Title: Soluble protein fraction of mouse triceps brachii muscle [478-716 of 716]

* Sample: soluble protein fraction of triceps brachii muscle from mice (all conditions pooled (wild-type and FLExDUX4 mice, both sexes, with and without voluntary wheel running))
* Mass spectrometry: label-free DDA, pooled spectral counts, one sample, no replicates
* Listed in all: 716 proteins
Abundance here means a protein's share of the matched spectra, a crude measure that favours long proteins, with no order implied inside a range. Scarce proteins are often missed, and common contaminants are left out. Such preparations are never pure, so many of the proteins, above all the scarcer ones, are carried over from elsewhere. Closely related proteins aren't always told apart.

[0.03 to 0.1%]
Alpha-1B-glycoprotein (A1bg); Medium-chain specific acyl-CoA dehydrogenase, mitochondrial (Acadm); Very long-chain specific acyl-CoA dehydrogenase, mitochondrial (Acadvl); Low molecular weight phosphotyrosine protein phosphatase (Acp1); Acylphosphatase-1 (Acyp1); Acylphosphatase-2 (Acyp2); ADP-ribosylhydrolase ARH3 (Adprs); Afamin (Afm); N(4)-(beta-N-acetylglucosaminyl)-L-asparaginase (Aga); GTP:AMP phosphotransferase AK3, mitochondrial (Ak3); Aldo-keto reductase family 1 member A1 (Akr1a1); AMP deaminase 1 (Ampd1).
Annexin A1 (Anxa1); C->U-editing enzyme APOBEC-2 (Apobec2); Apolipoprotein C-III (Apoc3); Apolipoprotein E (Apoe); Arsenite methyltransferase (As3mt); Copper transport protein ATOX1 (Atox1); ATP synthase F(1) complex subunit gamma, mitochondrial (Atp5f1c); ATP synthase peripheral stalk subunit b, mitochondrial (Atp5pb); V-type proton ATPase catalytic subunit A (Atp6v1a); 2-oxoisovalerate dehydrogenase subunit alpha, mitochondrial (Bckdha); Biglycan (Bgn); Bisphosphoglycerate mutase (Bpgm).
Complement component 1 Q subcomponent-binding protein, mitochondrial (C1qbp); Macrophage-capping protein (Capg); F-actin-capping protein subunit beta (Capzb); Carnosine N-methyltransferase (Carnmt1); Coiled-coil domain-containing protein 43 (Ccdc43); Coiled-coil domain-containing protein 6 (Ccdc6); T-complex protein 1 subunit beta (Cct2); Protein CDV3 (Cdv3); Carboxylesterase 1D (Ces1d); Complement factor D (Cfd); Cofilin-1 (Cfl1); Charged multivesicular body protein 4b (Chmp4b).
Anamorsin (Ciapin1); CDGSH iron-sulfur domain-containing protein 1 (Cisd1); Tetranectin (Clec3b); Clathrin interactor 1 (Clint1); Carboxymethylenebutenolidase homolog (Cmbl); Cytosolic non-specific dipeptidase (Cndp2); Collagen alpha-2(I) chain (Col1a2); COP9 signalosome complex subunit 4 (Cops4); 2-methoxy-6-polyprenyl-1,4-benzoquinol methylase, mitochondrial (Coq5); Carnitine O-palmitoyltransferase 2, mitochondrial (Cpt2); Lipoamide acyltransferase component of branched-chain alpha-keto acid dehydrogenase complex, mitochondrial (Dbt); N(G),N(G)-dimethylarginine dimethylaminohydrolase 1 (Ddah1).
Putative hydrolase DDAH2 (Ddah2); 2,4-dienoyl-CoA reductase [(3E)-enoyl-CoA-producing], mitochondrial (Decr1); DNA fragmentation factor subunit alpha (Dffa); Trans-1,2-dihydrobenzene-1,2-diol dehydrogenase (Dhdh); Disks large homolog 1 (Dlg1); Dystrophin (Dmd); DnaJ homolog subfamily B member 2 (Dnajb2); Dipeptidase 1 (Dpep1); Dual specificity protein phosphatase 23 (Dusp23); Dual specificity phosphatase 29 (Dusp29); Early endosome antigen 1 (Eea1); EF-hand domain-containing protein D2 (Efhd2).
Epidermal growth factor receptor (Egfr); EH domain-binding protein 1-like protein 1 (Ehbp1l1); Eukaryotic translation initiation factor 3 subunit F (Eif3f); Eukaryotic translation initiation factor 5 (Eif5); Elongin-B (Elob); Epidermal growth factor receptor substrate 15 (Eps15); Electron transfer flavoprotein-ubiquinone oxidoreductase, mitochondrial (Etfdh); Protein FAM136A (Fam136a); Protein FAM162A (Fam162a); Four and a half LIM domains protein 1 (Fhl1); Filamin-A (Flna); Far upstream element-binding protein 1 (Fubp1).
RNA-binding protein FUS (Fus); FXYD domain-containing ion transport regulator 6 (Fxyd6); Glutaredoxin-1 (Glrx); Golgi reassembly-stacking protein 2 (Gorasp2); Gephyrin (Gphn); Glutathione peroxidase 3 (Gpx3); Growth factor receptor-bound protein 2 (Grb2); H-2 class I histocompatibility antigen, Q10 alpha chain (H2-Q10); Hydroxyacyl-coenzyme A dehydrogenase, mitochondrial (Hadh); Trifunctional enzyme subunit alpha, mitochondrial (Hadha); Hepatoma-derived growth factor (Hdgf); Haloacid dehalogenase-like hydrolase domain-containing protein 2 (Hdhd2).
Heme oxygenase 2 (Hmox2); Haptoglobin (Hp); GTPase HRas (Hras); Iron-sulfur cluster co-chaperone protein HscB (Hscb); (3R)-3-hydroxyacyl-CoA dehydrogenase (Hsd17b8); Heat shock-related 70 kDa protein 2 (Hspa2); Heat shock 70 kDa protein 4 (Hspa4); Heat shock protein beta-3 (Hspb3); Heat shock protein beta-8 (Hspb8); Immunoglobulin-binding protein 1 (Igbp1); Immunoglobulin heavy constant mu (Ighm); Immunoglobulin kappa constant (Igkc).
Inositol monophosphatase 1 (Impa1); Inter alpha-trypsin inhibitor, heavy chain 4 (Itih4); Isovaleryl-CoA dehydrogenase, mitochondrial (Ivd); Laminin subunit alpha-2 (Lama2); Lysosome-associated membrane glycoprotein 1 (Lamp1); Ragulator complex protein LAMTOR1 (Lamtor1); Mitochondrial proton/calcium exchanger protein (Letm1); Lamin-B1 (Lmnb1); U6 snRNA-associated Sm-like protein LSm3 (Lsm3); Acyl-protein thioesterase 2 (Lypla2); Protein LZIC (Lzic); Dual specificity mitogen-activated protein kinase kinase 1 (Map2k1).
Methylmalonyl-CoA epimerase, mitochondrial (Mcee); Methionine aminopeptidase 2 (Metap2); Transport and Golgi organization protein 1 homolog (Mia3); Macrophage migration inhibitory factor (Mif); Muscular LMNA-interacting protein (Mlip); Corrinoid adenosyltransferase MMAB (Mmab); Large ribosomal subunit protein mL40 (Mrpl40); Ribosome-recycling factor, mitochondrial (Mrrf); Murinoglobulin-1 (Mug1); Myosin-binding protein C, fast-type (Mybpc2); Myosin light polypeptide 6 (Myl6); Myosin light chain 6B (Myl6b).
Myocilin (Myoc); Gamma-soluble NSF attachment protein (Napg); NAD(P)H-hydrate epimerase (Naxe); Nucleolin (Ncl); NADH dehydrogenase [ubiquinone] 1 alpha subcomplex subunit 12 (Ndufa12); NADH dehydrogenase [ubiquinone] 1 alpha subcomplex subunit 2 (Ndufa2); Arginine-hydroxylase NDUFAF5, mitochondrial (Ndufaf5); NADH dehydrogenase [ubiquinone] 1 beta subcomplex subunit 11, mitochondrial (Ndufb11); NADH dehydrogenase [ubiquinone] iron-sulfur protein 5 (Ndufs5); Ubiquitin-like protein NEDD8 (Nedd8); Neudesin (Nenf); Omega-amidase NIT2 (Nit2).
Nucleoside diphosphate kinase A (Nme1); Ribosyldihydronicotinamide dehydrogenase [quinone] (Nqo2); Cytosolic 5'-nucleotidase 3A (Nt5c3a); Nuclear transport factor 2 (Nutf2); Ig kappa chain V-V region HP R16.7 (P01644); Ig kappa chain V-III region CBPC 101 (P01664); Ig heavy chain V region AC38 205.12 (P06330); Platelet-activating factor acetylhydrolase IB subunit alpha2 (Pafah1b2); Poly(rC)-binding protein 1 (Pcbp1); 28 kDa heat- and acid-stable phosphoprotein (Pdap1); PDZ and LIM domain protein 7 (Pdlim7); [Pyruvate dehydrogenase [acetyl-transferring]]-phosphatase 1, mitochondrial (Pdp1).
Astrocytic phosphoprotein PEA-15 (Pea15); Peroxisomal biogenesis factor 19 (Pex19); Prefoldin subunit 6 (Pfdn6); Profilin-1 (Pfn1); Profilin-2 (Pfn2); Glycerol-3-phosphate phosphatase (Pgp); Phosphatidylinositol transfer protein alpha isoform (Pitpna); Putative phospholipase B-like 2 (Plbd2); Pyridoxine-5'-phosphate oxidase (Pnpo); Podocalyxin (Podxl); Peptidyl-prolyl cis-trans isomerase F, mitochondrial (Ppif); Protein phosphatase 1B (Ppm1b).
Protein phosphatase inhibitor 2 (Ppp1r2); Calcineurin subunit B type 1 (Ppp3r1); Protein phosphatase PTC7 homolog (Pptc7); Glucosidase 2 subunit beta (Prkcsh); Proteasome subunit alpha type-4 (Psma4); Proteasome subunit alpha type-7 (Psma7); 26S proteasome non-ATPase regulatory subunit 4 (Psmd4); Prostaglandin E synthase 3 (Ptges3); KH domain-containing RNA-binding protein QKI (Qki); Ras-related protein Rab-10 (Rab10); UV excision repair protein RAD23 homolog A (Rad23a); Ran-specific GTPase-activating protein (Ranbp1).
Histone-binding protein RBBP7 (Rbbp7); RNA-binding protein 8A (Rbm8a); Reticulocalbin-2 (Rcn2); 2-iminobutanoate/2-iminopropanoate deaminase (Rida); RILP-like protein 1 (Rilpl1); Small ribosomal subunit protein eS21 (Rps21); Reticulon-2 (Rtn2); Ryanodine receptor 1 (Ryr1); Protein S100-A1 (S100a1); Protein S100-A6 (S100a6); Protein S100-B (S100b); Small COPII coat GTPase SAR1B (Sar1b).
Serine--tRNA ligase, cytoplasmic (Sars1); Sodium channel regulatory subunit beta-4 (Scn4b); Sterol carrier protein 2 (Scp2); Serpin B6 (Serpinb6); Alpha-2-antiplasmin (Serpinf2); Histone-lysine N-methyltransferase SETD7 (Setd7); Gamma-sarcoglycan (Sgcg); Small glutamine-rich tetratricopeptide repeat-containing protein alpha (Sgta); SH3 domain-containing kinase-binding protein 1 (Sh3kbp1); S-phase kinase-associated protein 1 (Skp1); Calcium-binding mitochondrial carrier protein Aralar1 (Slc25a12); Small muscular protein (Smpx).
Spermine synthase (Sms); Smoothelin (Smtn); Smoothelin-like protein 1 (Smtnl1); Synaptosomal-associated protein 29 (Snap29); Spectrin alpha chain, erythrocytic 1 (Spta1); Serine/arginine-rich splicing factor 7 (Srsf7); SH3 and cysteine-rich domain-containing protein 3 (Stac3); Small ubiquitin-related modifier 2 (Sumo2); Heterogeneous nuclear ribonucleoprotein Q (Syncrip); Synaptojanin-2-binding protein (Synj2bp); Synaptophysin-like protein 2 (Sypl2); Translational activator of cytochrome c oxidase 1 (Taco1).
Transaldolase (Taldo1); Thrombospondin-4 (Thbs4); Thimet oligopeptidase (Thop1); Fructose-2,6-bisphosphatase TIGAR (Tigar); Mitochondrial import inner membrane translocase subunit Tim9 (Timm9); Transketolase (Tkt); Lamina-associated polypeptide 2, isoforms alpha/zeta (Tmpo); Troponin C, slow skeletal and cardiac muscles (Tnnc1); Torsin-1A-interacting protein 1 (Tor1aip1); Tumor protein D52 (Tpd52); Tubulin polymerization-promoting protein family member 3 (Tppp3); Tetratricopeptide repeat protein 1 (Ttc1).
Tubulin alpha-1B chain (Tuba1b); Tubulin beta-5 chain (Tubb5); Thioredoxin (Txn); Thioredoxin, mitochondrial (Txn2); Thioredoxin domain-containing protein 17 (Txndc17); Ubiquitin-associated protein 2 (Ubap2); Ubiquitin-associated protein 2-like (Ubap2l); Ubiquitin-conjugating enzyme E2 H (Ube2h); Ubiquitin-conjugating enzyme E2 L3 (Ube2l3); Ubiquitin-conjugating enzyme E2 R2 (Ube2r2); Ubiquilin-1 (Ubqln1); Ubiquitin-fold modifier 1 (Ufm1).
General vesicular transport factor p115 (Uso1); Vesicle-associated membrane protein-associated protein A (Vapa); Non-selective voltage-gated ion channel VDAC3 (Vdac3); Vacuolar protein sorting-associated protein 37C (Vps37c); Vacuolar protein sorting-associated protein 4A (Vps4a); WD repeat-containing protein 1 (Wdr1); Xin actin-binding repeat-containing protein 1 (Xirp1); 14-3-3 protein beta/alpha (Ywhab); 14-3-3 protein eta (Ywhah); 14-3-3 protein theta (Ywhaq); Zyxin (Zyx).